# PSMC2 (26S proteasome regulatory subunit 7), Equus caballus [A0A3Q2KTE7]

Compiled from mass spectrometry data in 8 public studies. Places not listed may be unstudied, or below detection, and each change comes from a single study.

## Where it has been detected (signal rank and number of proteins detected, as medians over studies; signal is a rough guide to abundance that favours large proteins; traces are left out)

myofibroblasts  no. 240 of 3200 (1 study)
right ventricle  no. 530 of 4600 (1 study)
articular cartilage  no. 460 of 3000 (1 study)
deep digital flexor tendon  no. 570 of 3900 (1 study)
superficial digital flexor tendon  no. 630 of 4600 (1 study)
common digital extensor tendon  no. 630 of 3800 (1 study)
dental pulp  no. 330 of 880 (1 study)
right atrium  no. 700 of 3900 (2 studies, 510 to 900)
left ventricle  no. 740 of 3600 (2 studies, 510 to 980)
left atrium  no. 880 of 3100 (3 studies, 590 to 1000)
endometrium  no. 960 of 2000 (1 study)